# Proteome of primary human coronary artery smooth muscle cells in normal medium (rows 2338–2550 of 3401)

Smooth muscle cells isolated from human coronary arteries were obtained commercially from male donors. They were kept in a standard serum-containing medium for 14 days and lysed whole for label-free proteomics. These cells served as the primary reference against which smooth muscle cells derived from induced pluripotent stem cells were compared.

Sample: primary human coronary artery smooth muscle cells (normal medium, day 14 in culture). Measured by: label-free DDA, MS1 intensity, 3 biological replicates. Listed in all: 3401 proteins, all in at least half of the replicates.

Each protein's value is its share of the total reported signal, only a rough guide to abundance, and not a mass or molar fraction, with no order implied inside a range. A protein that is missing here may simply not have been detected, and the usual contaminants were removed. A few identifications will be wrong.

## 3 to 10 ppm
A0A140VJL6, Testicular tissue protein Li 92
A8K237, NADH-cytochrome b5 reductase
A8K4V6, cDNA FLJ76394, highly similar to Homo sapiens CGI-121 protein (CGI-121), mRNA
A8K701, cDNA FLJ77574, highly similar to Homo sapiens iduronidase, alpha-L- (IDUA), mRNA
A8K9D8, cDNA FLJ78129, highly similar to Homo sapiens reversion-inducing-cysteine-rich protein with kazal motifs (RECK), mRNA
A9UK01, Rho GTPase activating protein
AARS2
ABHD12
ACADSB
ACSF2
ALDH1A3
ARHGAP35
ARHGEF1
ARIH1
ARL2BP
ARL8A
ARMCX1
ARMCX2
ARMT1
ASAP2
ASCC3
ATP9A
AVEN
B0FTY2, NudC-like protein
B2R533, cDNA, FLJ92320, highly similar to Homo sapiens glutathione S-transferase theta 2 (GSTT2), mRNA
B2R5N4, cDNA, FLJ92544, highly similar to Homo sapiens lectin, mannose-binding 2-like (LMAN2L), mRNA
B2R5S3, cDNA, FLJ92597, highly similar to Homo sapiens NFS1 nitrogen fixation 1 (S. cerevisiae) (NFS1), mRNA
B2R7D2, cDNA, FLJ93389, highly similar to Homo sapiens multiple inositol polyphosphate histidine phosphatase, 1 (MINPP1), mRNA
B2RAH2, Sodium/hydrogen exchanger
B3KM43, cDNA FLJ10228 fis, clone HEMBB1000119, highly similar to N-acetylserotonin O-methyltransferase-like protein
B3KN52, cDNA FLJ13606 fis, clone PLACE1010579, highly similar to Homo sapiens GULP, engulfment adaptor PTB domain containing 1 (GULP1), mRNA
B3KP83, cDNA FLJ31382 fis, clone NHNPC2000187, highly similar to Docking protein 1 (Downstream of tyrosine kinase 1)
B4DS66, MICOS complex subunit MIC60
B4DZ53, cDNA FLJ59643, highly similar to Neutral alpha-glucosidase AB
B4E2I9, cDNA FLJ55486, highly similar to Semaphorin-3C
BCL2L1
C1GALT1
CDK4
CHAT
CHMP6
CHST14
CIAO1
CIAO2B
CISD2
CLASP1
CLCC1
CLPTM1L
CNOT3
COL4A1
COMMD6
CYP1B1
DAGLB
DBT
DDX18
DENND10
DERA
DIAPH2
DIPK2A
DNAJC5
DOCK7
DPP9
DST
EBNA1BP2
EFL1
EHBP1L1
EIF2B4
EIPR1
EXOC2
FAM114A2
FAM126A
FEN1
FKBP14
FKBP5
FNBP1
FNDC3A
GCSH
GDF15
GFM1
GFPT2
GLA
GNA13
GOLPH3
HDGFRP3
HGSNAT
HIP1
HPCA
HSPBP1
IFIT5
IFT27
IGFBP3
IRAG1
IRGQ
ISOC1
KDELR3
KGD4
KRAS
LAMA5
LIMCH1
LIMS4
LSM8
LTBP2
LUC7L3
MACROH2A2
MCCC2
MCU
MGLL
MGP
MIA2
MMP24OS
MRPL1
MRPL19
MRPL4
MRPL43
MRPS16
MRPS31
MTMR6
MYBBP1A
MYL1
MYO18A
MYO5A
NAA10
NBAS
NCDN
NDUFA10
NDUFA12
NOP16
NOP2
NUDT2
NUFIP2
NUP205
OSGEP
PALMD
PC
PDE12
PEX11B
PGM2L1
PIP4K2C
PNPLA6
POLR1C
POLR2C
POLR2H
POLR2M
POSTN
PPP1R21
PREB
PRG1
PRKAB2
PRPF6
PSMD10
PSMF1
PSTPIP2
PTGES3L-AARSD1
PTPN12
Q6U8A4, Ubiquitin-specific protease 7 isoform
RABGEF1
RAE1
RAP1A
RBM17
RDH14
RELCH
REPS1
RNPS1
ROR2
RPA1
RPRD1B
RRM1
RWDD1
RWDD4
SART3
SCARB1
SCRIB
SCRN2
SESN3
SF3B6
SFRP4
SH3GLB2
SIL1
SIRPA
SLC38A10
SLIT2
SMARCC2
SMU1
SOAT1
SRC
SRPK2
STK10
STK38L
SUSD2
SYNE1
SYNPO
TACC1
TBC1D2B
TBC1D9B
TBCC
TBL1XR1
TGFBR2
TINAGL1
TMTC3
TRIP6
TSC22D4
TTYH3
TXNRD2
UBE2H
UROD
VPS11
VPS36
VPS39
WBP2
WDR75
YIF1B
YLPM1
YTHDF2
ZC3H15